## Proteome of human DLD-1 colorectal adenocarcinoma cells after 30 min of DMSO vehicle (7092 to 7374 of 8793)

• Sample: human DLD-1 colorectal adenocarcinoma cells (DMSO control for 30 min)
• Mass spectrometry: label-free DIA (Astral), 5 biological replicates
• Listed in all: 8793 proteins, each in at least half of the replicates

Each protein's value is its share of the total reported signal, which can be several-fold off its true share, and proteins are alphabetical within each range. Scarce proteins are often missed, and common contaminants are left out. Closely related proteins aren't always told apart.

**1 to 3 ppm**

| gene | name |
| --- | --- |
| ABCC5 | ATP-binding cassette sub-family C member 5 |
| ABHD14A | Protein ABHD14A |
| ACBD4 | Acyl-CoA-binding domain-containing protein 4 |
| ACVR1 | Activin receptor type-1 |
| ACY3 | N-acyl-aromatic-L-amino acid amidohydrolase (carboxylate-forming) |
| AEBP2 | Zinc finger protein AEBP2 |
| AFG1L | AFG1-like ATPase |
| AGA | N(4)-(beta-N-acetylglucosaminyl)-L-asparaginase |
| ALDH3B1 | Aldehyde dehydrogenase family 3 member B1 |
| ALKBH1 | Nucleic acid dioxygenase ALKBH1 |
| ALKBH6 | Probable RNA/DNA demethylase ALKBH6 |
| AMACR | Alpha-methylacyl-CoA racemase |
| AMBRA1 | Activating molecule in BECN1-regulated autophagy protein 1 |
| ANKRD16 | Ankyrin repeat domain-containing protein 16 |
| ANKRD26 | Ankyrin repeat domain-containing protein 26 |
| ANKRD40 | Ankyrin repeat domain-containing protein 40 |
| ANKRD44 | Serine/threonine-protein phosphatase 6 regulatory ankyrin repeat subunit B |
| ANKRD49 | Ankyrin repeat domain-containing protein 49 |
| ANKRD52 | Serine/threonine-protein phosphatase 6 regulatory ankyrin repeat subunit C |
| APPBP2 | Amyloid protein-binding protein 2 |
| AREG | Amphiregulin |
| ARL13B | ADP-ribosylation factor-like protein 13B |
| ARMCX5 | Armadillo repeat-containing X-linked protein 5 |
| ARSL | Arylsulfatase L |
| ASPM | Abnormal spindle-like microcephaly-associated protein |
| ASXL1 | Polycomb group protein ASXL1 |
| ATXN7L3 | Ataxin-7-like protein 3 |
| AZI2 | 5-azacytidine-induced protein 2 |
| B3GALNT2 | UDP-GalNAc:beta-1,3-N-acetylgalactosaminyltransferase 2 |
| B3GALT6 | Beta-1,3-galactosyltransferase 6 |
| BBS2 | BBSome complex member BBS2 |
| BBS7 | BBSome complex member BBS7 |
| BCOR | BCL-6 corepressor |
| BICD1 | Protein bicaudal D homolog 1 |
| BLZF1 | Golgin-45 |
| BOK | Bcl-2-related ovarian killer protein |
| BTBD10 | BTB/POZ domain-containing protein 10 |
| BTBD9 | BTB/POZ domain-containing protein 9 |
| C15orf39 | Uncharacterized protein C15orf39 |
| CAMKMT | Calmodulin-lysine N-methyltransferase |
| CASP9 | Caspase-9 |
| CCDC127 | Coiled-coil domain-containing protein 127 |
| CCDC167 | Coiled-coil domain-containing protein 167 |
| CCDC82 | Coiled-coil domain-containing protein 82 |
| CDAN1 | Codanin-1 |
| CDKN1A | Cyclin-dependent kinase inhibitor 1 |
| CENPI | Centromere protein I |
| CENPL | Centromere protein L |
| CEP72 | Centrosomal protein of 72 kDa |
| CHD6 | Chromodomain-helicase-DNA-binding protein 6 |
| CHEK2 | Serine/threonine-protein kinase Chk2 |
| CHKA | Choline kinase alpha |
| CKAP2L | Cytoskeleton-associated protein 2-like |
| CLN8 | Protein CLN8 |
| CLTCL1 | Clathrin heavy chain 2 |
| CRACD | Capping protein-inhibiting regulator of actin dynamics |
| CREBBP | CREB-binding protein |
| CSPP1 | Centrosome and spindle pole-associated protein 1 |
| CYLD | Ubiquitin carboxyl-terminal hydrolase CYLD |
| CYTH1 | Cytohesin-1 |
| DAB2 | Disabled homolog 2 |
| DCBLD1 | Discoidin, CUB and LCCL domain-containing protein 1 |
| DHRSX | Polyprenol dehydrogenase |
| DNAJB2 | DnaJ homolog subfamily B member 2 |
| DNAJC30 | DnaJ homolog subfamily C member 30, mitochondrial |
| DNMT3A | DNA (cytosine-5)-methyltransferase 3A |
| DPCD | Protein DPCD |
| DSTYK | Dual serine/threonine and tyrosine protein kinase |
| EEF2KMT | Protein-lysine N-methyltransferase EEF2KMT |
| EEPD1 | Endonuclease/exonuclease/phosphatase family domain-containing protein 1 |
| EFHD1 | EF-hand domain-containing protein D1 |
| EHF | ETS homologous factor |
| EPS8L3 | Epidermal growth factor receptor kinase substrate 8-like protein 3 |
| ERICH1 | Glutamate-rich protein 1 |
| ESAM | Endothelial cell-selective adhesion molecule |
| ESPL1 | Separin |
| FAAP100 | Fanconi anemia core complex-associated protein 100 |
| FAM120C | Constitutive coactivator of PPAR-gamma-like protein 2 |
| FAM185A | Protein FAM185A |
| FAM204A | Protein FAM204A |
| FAM210B | Protein FAM210B, mitochondrial |
| FAM3A | Protein FAM3A |
| FAM89A | Protein FAM89A |
| FBXO6 | F-box only protein 6 |
| FBXO9 | F-box only protein 9 |
| FIZ1 | Flt3-interacting zinc finger protein 1 |
| FMOD | Fibromodulin |
| FOXJ2 | Forkhead box protein J2 |
| FOXP1 | Forkhead box protein P1 |
| FZD3 | Frizzled-3 |
| GAB1 | GRB2-associated-binding protein 1 |
| GAL | Galanin peptides |
| GALNS | N-acetylgalactosamine-6-sulfatase |
| GBA2 | Non-lysosomal glucosylceramidase |
| GDAP2 | Ganglioside-induced differentiation-associated protein 2 |
| GFPT2 | Glutamine--fructose-6-phosphate aminotransferase [isomerizing] 2 |
| GLYCTK | Glycerate kinase |
| GPBP1L1 | Vasculin-like protein 1 |
| GPCPD1 | Glycerophosphocholine phosphodiesterase GPCPD1 |
| GTF2IRD1 | General transcription factor II-I repeat domain-containing protein 1 |
| HERC1 | Probable E3 ubiquitin-protein ligase HERC1 |
| HEXIM2 | Protein HEXIM2 |
| HOXB6 | Homeobox protein Hox-B6 |
| HSD17B8 | (3R)-3-hydroxyacyl-CoA dehydrogenase |
| HYCC2 | Hyccin 2 |
| IFT122 | Intraflagellar transport protein 122 homolog |
| IFT52 | Intraflagellar transport protein 52 homolog |
| IFT57 | Intraflagellar transport protein 57 homolog |
| IGSF3 | Immunoglobulin superfamily member 3 |
| IKZF5 | Zinc finger protein Pegasus |
| ITPRIP | Inositol 1,4,5-trisphosphate receptor-interacting protein |
| JADE3 | Protein Jade-3 |
| KAT14 | Cysteine-rich protein 2-binding protein |
| KATNAL1 | Katanin p60 ATPase-containing subunit A-like 1 |
| KCTD20 | BTB/POZ domain-containing protein KCTD20 |
| KDM4C | Lysine-specific demethylase 4C |
| KIF18A | Kinesin-like protein KIF18A |
| KLHL15 | Kelch-like protein 15 |
| KLHL42 | Kelch-like protein 42 |
| LCORL | Ligand-dependent nuclear receptor corepressor-like protein |
| LMTK2 | Serine/threonine-protein kinase LMTK2 |
| LNX2 | Ligand of Numb protein X 2 |
| LPAR2 | Lysophosphatidic acid receptor 2 |
| LRRC7 | Leucine-rich repeat-containing protein 7 |
| LTO1 | Protein LTO1 homolog |
| LYSMD3 | LysM and putative peptidoglycan-binding domain-containing protein 3 |
| LZTR1 | Leucine-zipper-like transcriptional regulator 1 |
| MACC1 | Metastasis-associated in colon cancer protein 1 |
| MAGED1 | Melanoma-associated antigen D1 |
| MARK1 | Serine/threonine-protein kinase MARK1 |
| MARVELD3 | MARVEL domain-containing protein 3 |
| MED26 | Mediator of RNA polymerase II transcription subunit 26 |
| MEF2D | Myocyte-specific enhancer factor 2D |
| MFSD14A | Hippocampus abundant transcript 1 protein |
| MIER3 | Mesoderm induction early response protein 3 |
| MLLT6 | Protein AF-17 |
| MMACHC | Cyanocobalamin reductase / alkylcobalamin dealkylase |
| MNX1 | Motor neuron and pancreas homeobox protein 1 |
| MOB3A | MOB kinase activator 3A |
| MON1B | Vacuolar fusion protein MON1 homolog B |
| MRM2 | rRNA methyltransferase 2, mitochondrial |
| MTG2 | Mitochondrial ribosome-associated GTPase 2 |
| NAT8L | N-acetylaspartate synthetase |
| NBDY | Negative regulator of P-body association |
| NECTIN4 | Nectin-4 |
| NEIL2 | Endonuclease 8-like 2 |
| NEK4 | Serine/threonine-protein kinase Nek4 |
| NET1 | Neuroepithelial cell-transforming gene 1 protein |
| NHLRC3 | NHL repeat-containing protein 3 |
| NKD2 | Protein naked cuticle homolog 2 |
| NPRL2 | GATOR1 complex protein NPRL2 |
| NTAN1 | Protein N-terminal asparagine amidohydrolase |
| OBI1 | ORC ubiquitin ligase 1 |
| OCC1 | Overexpressed in colon carcinoma 1 protein |
| OGN | Mimecan |
| OSCP1 | Protein OSCP1 |
| PACS2 | Phosphofurin acidic cluster sorting protein 2 |
| PAGR1 | PAXIP1-associated glutamate-rich protein 1 |
| PALM3 | Paralemmin-3 |
| PBLD | Phenazine biosynthesis-like domain-containing protein |
| PCGF6 | Polycomb group RING finger protein 6 |
| PCNX3 | Pecanex-like protein 3 |
| PDE5A | cGMP-specific 3',5'-cyclic phosphodiesterase |
| PDSS1 | All trans-polyprenyl-diphosphate synthase PDSS1 |
| PGAP4 | GPI-N-acetylgalactosamine transferase PGAP4 |
| PHF12 | PHD finger protein 12 |
| PIAS1 | E3 SUMO-protein ligase PIAS1 |
| PIAS4 | E3 SUMO-protein ligase PIAS4 |
| PIGX | GPI alpha-1,4-mannosyltransferase I, stabilizing subunit |
| PLA2G4A | Cytosolic phospholipase A2 |
| PLEKHA4 | Pleckstrin homology domain-containing family A member 4 |
| PLXNA3 | Plexin-A3 |
| POLL | DNA polymerase lambda |
| POLR2F | DNA-directed RNA polymerases I, II, and III subunit RPABC2 |
| PORCN | Protein-serine O-palmitoleoyltransferase porcupine |
| PRAP1 | Proline-rich acidic protein 1 |
| PRDM15 | PR domain zinc finger protein 15 |
| PRKAG2 | 5'-AMP-activated protein kinase subunit gamma-2 |
| PRKAR2B | cAMP-dependent protein kinase type II-beta regulatory subunit |
| PRKD3 | Serine/threonine-protein kinase D3 |
| PSEN2 | Presenilin-2 |
| PTPN18 | Tyrosine-protein phosphatase non-receptor type 18 |
| PTPN3 | Tyrosine-protein phosphatase non-receptor type 3 |
| PTPN4 | Tyrosine-protein phosphatase non-receptor type 4 |
| PWWP2A | PWWP domain-containing protein 2A |
| PYROXD2 | Pyridine nucleotide-disulfide oxidoreductase domain-containing protein 2 |
| RAB6B | Ras-related protein Rab-6B |
| RALGAPA2 | Ral GTPase-activating protein subunit alpha-2 |
| RBM23 | Probable RNA-binding protein 23 |
| RFXAP | Regulatory factor X-associated protein |
| RGS3 | Regulator of G-protein signaling 3 |
| RMDN2 | Regulator of microtubule dynamics protein 2 |
| RNF168 | E3 ubiquitin-protein ligase RNF168 |
| RTL10 | Protein Bop |
| RUBCN | Run domain Beclin-1-interacting and cysteine-rich domain-containing protein |
| RUSC1 | AP-4 complex accessory subunit RUSC1 |
| SCAPER | S phase cyclin A-associated protein in the endoplasmic reticulum |
| SCIN | Scinderin |
| SEMA3A | Semaphorin-3A |
| SEMA4B | Semaphorin-4B |
| SEMA7A | Semaphorin-7A |
| SENP1 | Sentrin-specific protease 1 |
| SENP5 | Sentrin-specific protease 5 |
| SEPHS2 | Selenide, water dikinase 2 |
| SHFL | Shiftless antiviral inhibitor of ribosomal frameshifting protein |
| SIAH1 | E3 ubiquitin-protein ligase SIAH1 |
| SIDT2 | SID1 transmembrane family member 2 |
| SIVA1 | Apoptosis regulatory protein Siva |
| SKIC3 | Superkiller complex protein 3 |
| SLC19A1 | Reduced folate transporter |
| SLC1A1 | Excitatory amino acid transporter 3 |
| SLC1A3 | Excitatory amino acid transporter 1 |
| SLC29A2 | Equilibrative nucleoside transporter 2 |
| SLC30A5 | Proton-coupled zinc antiporter SLC30A5 |
| SLC38A7 | Sodium-coupled neutral amino acid transporter 7 |
| SLC7A11 | Cystine/glutamate transporter |
| SMG5 | Nonsense-mediated mRNA decay factor SMG5 |
| SMPD1 | Sphingomyelin phosphodiesterase |
| SNX13 | Sorting nexin-13 |
| SNX14 | Sorting nexin-14 |
| SORBS1 | Sorbin and SH3 domain-containing protein 1 |
| SORBS2 | Sorbin and SH3 domain-containing protein 2 |
| SPA17 | Sperm surface protein Sp17 |
| SPOP | Speckle-type POZ protein |
| SPRY2 | Protein sprouty homolog 2 |
| SREBF2 | Sterol regulatory element-binding protein 2 |
| SS18L2 | SS18-like protein 2 |
| SSH1 | Protein phosphatase Slingshot homolog 1 |
| STAT5A | Signal transducer and activator of transcription 5A |
| STEAP2 | Metalloreductase STEAP2 |
| STIL | SCL-interrupting locus protein |
| STK32C | Serine/threonine-protein kinase 32C |
| STMN3 | Stathmin-3 |
| SUPT20H | Transcription factor SPT20 homolog |
| SVBP | Small vasohibin-binding protein |
| SYTL4 | Synaptotagmin-like protein 4 |
| TANGO2 | Transport and Golgi organization protein 2 homolog |
| TANK | TRAF family member-associated NF-kappa-B activator |
| TARBP1 | tRNA (guanosine(18)-2'-O)-methyltransferase TARBP1 |
| TBC1D14 | TBC1 domain family member 14 |
| TCF7L2 | Transcription factor 7-like 2 |
| TEX261 | Protein TEX261 |
| TGFBI | Transforming growth factor-beta-induced protein ig-h3 |
| TLCD3A | TLC domain-containing protein 3A |
| TLR3 | Toll-like receptor 3 |
| TMEM62 | Transmembrane protein 62 |
| TNFRSF21 | Tumor necrosis factor receptor superfamily member 21 |
| TNRC6C | Trinucleotide repeat-containing gene 6C protein |
| TREX1 | Three-prime repair exonuclease 1 |
| TRIM15 | E3 ubiquitin-protein ligase TRIM15 |
| TRIM3 | Tripartite motif-containing protein 3 |
| TRIM36 | E3 ubiquitin-protein ligase TRIM36 |
| TRIM65 | E3 ubiquitin-protein ligase TRIM65 |
| TSPAN1 | Tetraspanin-1 |
| TTC8 | Tetratricopeptide repeat protein 8 |
| TTF1 | Transcription termination factor 1 |
| TUSC2 | Tumor suppressor candidate 2 |
| UBE3B | Ubiquitin-protein ligase E3B |
| UBN2 | Ubinuclein-2 |
| UBXN2A | UBX domain-containing protein 2A |
| UNC119 | Protein unc-119 homolog A |
| USP38 | Ubiquitin carboxyl-terminal hydrolase 38 |
| VCPKMT | Protein N-lysine methyltransferase METTL21D |
| VPS13D | Intermembrane lipid transfer protein VPS13D |
| WDR35 | WD repeat-containing protein 35 |
| WDR7 | WD repeat-containing protein 7 |
| WIPI1 | WD repeat domain phosphoinositide-interacting protein 1 |
| YIPF1 | Protein YIPF1 |
| YIPF2 | Protein YIPF2 |
| ZBED1 | E3 SUMO-protein ligase ZBED1 |
| ZBTB40 | Zinc finger and BTB domain-containing protein 40 |
| ZCCHC14 | Zinc finger CCHC domain-containing protein 14 |
| ZCCHC17 | Zinc finger CCHC domain-containing protein 17 |
| ZFP37 | Zinc finger protein 37 homolog |
| ZFYVE9 | Zinc finger FYVE domain-containing protein 9 |
| ZHX1 | Zinc fingers and homeoboxes protein 1 |
| ZHX3 | Zinc fingers and homeoboxes protein 3 |
| ZNF121 | Zinc finger protein 121 |
| ZNF316 | Zinc finger protein 316 |
| ZNF395 | Zinc finger protein 395 |
| ZNF639 | Zinc finger protein 639 |
| ZNF672 | Zinc finger protein 672 |
| ZNF888 | Zinc finger protein 888 |